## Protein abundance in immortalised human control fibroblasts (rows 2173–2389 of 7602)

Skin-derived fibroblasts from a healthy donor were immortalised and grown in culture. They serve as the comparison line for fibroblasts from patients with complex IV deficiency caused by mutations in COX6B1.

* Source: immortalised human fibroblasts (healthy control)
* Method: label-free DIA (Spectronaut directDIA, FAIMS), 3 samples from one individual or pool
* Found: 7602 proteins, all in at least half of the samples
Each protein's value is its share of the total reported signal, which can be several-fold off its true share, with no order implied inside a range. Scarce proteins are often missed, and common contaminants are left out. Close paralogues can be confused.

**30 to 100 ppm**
symbol,protein_name
AATF,Protein AATF
ABCF3,ATP-binding cassette sub-family F member 3
ABI1,Abl interactor 1
ACAA1,"3-ketoacyl-CoA thiolase, peroxisomal"
ACP2,Lysosomal acid phosphatase
ADPRS,ADP-ribosylhydrolase ARH3
AK4,"Adenylate kinase 4, mitochondrial"
AKAP12,A-kinase anchor protein 12
AKAP8,A-kinase anchor protein 8
ALDH2,"Aldehyde dehydrogenase, mitochondrial"
ALDH3A2,Aldehyde dehydrogenase family 3 member A2
AMFR,E3 ubiquitin-protein ligase AMFR
ANKFY1,Rabankyrin-5
APEH,Acylamino-acid-releasing enzyme
APLP2,Amyloid beta precursor like protein 2
APP,Amyloid-beta precursor protein
ARMC1,Armadillo repeat-containing protein 1
ATAD1,Outer mitochondrial transmembrane helix translocase
ATP6V0A1,V-type proton ATPase 116 kDa subunit a 1
ATXN10,Ataxin-10
BCAS2,Pre-mRNA-splicing factor SPF27
BOD1L1,Biorientation of chromosomes in cell division protein 1-like 1
CD82,CD82 antigen
CDC23,Cell division cycle protein 23 homolog
CDKN2AIP,CDKN2A-interacting protein
CENPB,Major centromere autoantigen B
CEP170,Centrosomal protein of 170 kDa
CHAF1B,Chromatin assembly factor 1 subunit B
CHLSN,Protein cholesin
CHST14,Carbohydrate sulfotransferase 14
CISD1,CDGSH iron-sulfur domain-containing protein 1
CLPP,"ATP-dependent Clp protease proteolytic subunit, mitochondrial"
CLUH,Clustered mitochondria protein homolog
CNOT3,CCR4-NOT transcription complex subunit 3
CNPY3,Protein canopy homolog 3
COLEC12,Collectin-12
COPS5,COP9 signalosome complex subunit 5
CPNE3,Copine-3
CPT1A,"Carnitine O-palmitoyltransferase 1, liver isoform"
CRK,Adapter molecule crk
CSRP2,Cysteine and glycine-rich protein 2
CSTF2T,Cleavage stimulation factor subunit 2 tau variant
CUL1,Cullin-1
CUL3,Cullin-3
DBNL,Drebrin-like protein
DCK,Deoxycytidine kinase
DDAH2,Putative hydrolase DDAH2
DDX10,Probable ATP-dependent RNA helicase DDX10
DDX41,Probable ATP-dependent RNA helicase DDX41
DDX52,Probable ATP-dependent RNA helicase DDX52
DERL2,Derlin-2
DHX29,ATP-dependent RNA helicase DHX29
DHX57,Putative ATP-dependent RNA helicase DHX57
DNAJC10,DnaJ homolog subfamily C member 10
DRAP1,Dr1-associated corepressor
EED,Polycomb protein EED
EIF2B1,Translation initiation factor eIF2B subunit alpha
EIF2B5,Translation initiation factor eIF2B subunit epsilon
EIF4A2,Eukaryotic initiation factor 4A-II
EXOC3,Exocyst complex component 3
EXOC7,Exocyst complex component 7
FAM98A,Protein FAM98A
FARP1,"FERM, ARHGEF and pleckstrin domain-containing protein 1"
FKBP14,Peptidyl-prolyl cis-trans isomerase FKBP14
FKBP1A,Peptidyl-prolyl cis-trans isomerase FKBP1A
FNDC3A,Fibronectin type-III domain-containing protein 3A
FRMD6,FERM domain-containing protein 6
GBE1,"1,4-alpha-glucan-branching enzyme"
GLA,Alpha-galactosidase A
GMFB,Glia maturation factor beta
GNAQ,Guanine nucleotide-binding protein G(q) subunit alpha
GOLGA4,Golgin subfamily A member 4
GOLGB1,Golgin subfamily B member 1
GOLIM4,Golgi integral membrane protein 4
GOPC,Golgi-associated PDZ and coiled-coil motif-containing protein
GPAA1,GPI-anchor transamidase component GPAA1
GPX7,Glutathione peroxidase 7
GRWD1,Glutamate-rich WD repeat-containing protein 1
GTF2F2,General transcription factor IIF subunit 2
GTF3C1,General transcription factor 3C polypeptide 1
H3-3A,Histone H3.3
H6PD,GDH/6PGL endoplasmic bifunctional protein
HEG1,Protein HEG homolog 1
HIBADH,"3-hydroxyisobutyrate dehydrogenase, mitochondrial"
HMGB3,High mobility group protein B3
HSD17B11,Estradiol 17-beta-dehydrogenase 11
HTATSF1,17S U2 SnRNP complex component HTATSF1
HTRA2,"Serine protease HTRA2, mitochondrial"
HUWE1,E3 ubiquitin-protein ligase HUWE1
IDE,Insulin-degrading enzyme
IER3IP1,Immediate early response 3-interacting protein 1
IFITM2,Interferon-induced transmembrane protein 2
IGF2BP3,Insulin-like growth factor 2 mRNA-binding protein 3
IL6ST,Interleukin-6 receptor subunit beta
ITGA2,Integrin alpha-2
KIRREL1,Kin of IRRE-like protein 1
KPNA1,Importin subunit alpha-5
KRI1,Protein KRI1 homolog
KYAT3,Kynurenine--oxoglutarate transaminase 3
LARS2,"Leucine--tRNA ligase, mitochondrial"
LEO1,RNA polymerase-associated protein LEO1
LGALS8,Galectin-8
LMAN2L,VIP36-like protein
LRRC47,Leucine-rich repeat-containing protein 47
LRWD1,Leucine-rich repeat and WD repeat-containing protein 1
LUC7L,Putative RNA-binding protein Luc7-like 1
MBD3,Methyl-CpG-binding domain protein 3
MCAM,Cell surface glycoprotein MUC18
MDC1,Mediator of DNA damage checkpoint protein 1
MIX23,Protein MIX23
MOSPD2,Motile sperm domain-containing protein 2
MPHOSPH6,M-phase phosphoprotein 6
MRPL14,Large ribosomal subunit protein uL14m
MRPL46,Large ribosomal subunit protein mL46
MRPL48,Large ribosomal subunit protein mL48
MTAP,S-methyl-5'-thioadenosine phosphorylase
MTFP1,Mitochondrial fission process protein 1
MVD,Diphosphomevalonate decarboxylase
MYG1,MYG1 exonuclease
MYO1D,Unconventional myosin-Id
NBAS,NBAS subunit of NRZ tethering complex
NCAPG,Condensin complex subunit 3
NDC80,Kinetochore protein NDC80 homolog
NDUFAF3,NADH dehydrogenase [ubiquinone] 1 alpha subcomplex assembly factor 3
NF2,Merlin
NLE1,Notchless protein homolog 1
NOL10,Nucleolar protein 10
NPAS2,Neuronal PAS domain-containing protein 2
NR2F2,COUP transcription factor 2
NT5DC2,5'-nucleotidase domain-containing protein 2
NUDT5,ADP-sugar pyrophosphatase
NUP214,Nuclear pore complex protein Nup214
PAIP1,Polyadenylate-binding protein-interacting protein 1
PALS2,Protein PALS2
PFDN6,Prefoldin subunit 6
PFKM,"ATP-dependent 6-phosphofructokinase, muscle type"
PGLS,6-phosphogluconolactonase
PIGS,GPI-anchor transamidase component PIGS
POFUT2,GDP-fucose protein O-fucosyltransferase 2
POLD1,DNA polymerase delta catalytic subunit
POLR1G,DNA-directed RNA polymerase I subunit RPA34
POLR2I,DNA-directed RNA polymerase II subunit RPB9
PPP2R1B,Serine/threonine-protein phosphatase 2A 65 kDa regulatory subunit A beta isoform
PPP3CB,Serine/threonine-protein phosphatase 2B catalytic subunit beta isoform
PPP4R3A,Serine/threonine-protein phosphatase 4 regulatory subunit 3A
PRRC1,Protein PRRC1
PSMB8,Proteasome subunit beta type-8
PTP4A2,Protein tyrosine phosphatase type IVA 2
RAB22A,Ras-related protein Rab-22A
RAB3GAP2,Rab3 GTPase-activating protein non-catalytic subunit
RAB8A,Ras-related protein Rab-8A
RABL3,Rab-like protein 3
RAVER1,Ribonucleoprotein PTB-binding 1
RBM15,RNA-binding protein 15
RBM42,RNA-binding protein 42
RFC1,Replication factor C subunit 1
RFTN1,Raftlin
RHOT1,Mitochondrial Rho GTPase 1
RPRD1B,Regulation of nuclear pre-mRNA domain-containing protein 1B
RRP15,RRP15-like protein
RSF1,Remodeling and spacing factor 1
SAP30BP,SAP30-binding protein
SDCBP,Syntenin-1
SEC23IP,SEC23-interacting protein
SERPINE2,Glia-derived nexin
SF3B5,Splicing factor 3B subunit 5
SGTA,Small glutamine-rich tetratricopeptide repeat-containing protein alpha
SHCBP1,SHC SH2 domain-binding protein 1
SIGMAR1,Sigma non-opioid intracellular receptor 1
SKIC8,Superkiller complex protein 8
SLC2A3,"Solute carrier family 2, facilitated glucose transporter member 3"
SLC35F6,Solute carrier family 35 member F6
SLK,STE20-like serine/threonine-protein kinase
SLTM,SAFB-like transcription modulator
SMARCD2,SWI/SNF-related matrix-associated actin-dependent regulator of chromatin subfamily D member 2
SMC5,Structural maintenance of chromosomes protein 5
SNAP29,Synaptosomal-associated protein 29
SNX27,Sorting nexin-27
SPECC1L,Cytospin-A
SRRM1,Serine/arginine repetitive matrix protein 1
SUPV3L1,"ATP-dependent RNA helicase SUPV3L1, mitochondrial"
SYAP1,Synapse-associated protein 1
SYNE2,Nesprin-2
SYNGR1,Synaptogyrin-1
TAP2,Antigen peptide transporter 2
TBL1X,F-box-like/WD repeat-containing protein TBL1X
TEX264,Testis-expressed protein 264
TGFB1,Transforming growth factor beta-1 proprotein
THEM6,Protein THEM6
THOC5,THO complex subunit 5
TIMM8A,Mitochondrial import inner membrane translocase subunit Tim8 A
TIMM9,Mitochondrial import inner membrane translocase subunit Tim9
TIMP1,Metalloproteinase inhibitor 1
TMED1,Transmembrane emp24 domain-containing protein 1
TMEM119,Transmembrane protein 119
TNKS1BP1,182 kDa tankyrase-1-binding protein
TRAPPC3,Trafficking protein particle complex subunit 3
TSPO,Translocator protein
TSR1,Pre-rRNA-processing protein TSR1 homolog
TTC1,Tetratricopeptide repeat protein 1
TUBA3C/TUBA3D,Tubulin alpha-3C chain
UBE2A,Ubiquitin-conjugating enzyme E2 A
UBL5,Ubiquitin-like protein 5
UBXN1,UBX domain-containing protein 1
UMPS,Uridine 5'-monophosphate synthase
UNC45A,Protein unc-45 homolog A
UQCRQ,Cytochrome b-c1 complex subunit 8
UTP3,Something about silencing protein 10
VASP,Vasodilator-stimulated phosphoprotein
WASF2,Actin-binding protein WASF2
WASHC5,WASH complex subunit 5
WDHD1,WD repeat and HMG-box DNA-binding protein 1
YIF1A,Protein YIF1A
ZC3H11A,Zinc finger CCCH domain-containing protein 11A
ZDHHC13,Palmitoyltransferase ZDHHC13
ZNF324,Zinc finger protein 324A
ZW10,Centromere/kinetochore protein zw10 homolog